**COPS7B COP9 signalosome subunit 7B in Chlorocebus sabaeus**

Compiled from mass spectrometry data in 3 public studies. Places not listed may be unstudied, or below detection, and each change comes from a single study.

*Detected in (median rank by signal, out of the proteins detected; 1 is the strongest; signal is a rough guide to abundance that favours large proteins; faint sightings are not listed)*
Vero E6 cells (Chlorocebus sabaeus with Severe acute respiratory syndrome coronavirus 2)	#2500 of 4400 (1 study)
Vero E6 cells	#2800 of 4000 (1 study)
COS-7 cells	#5500 of 7900 (1 study)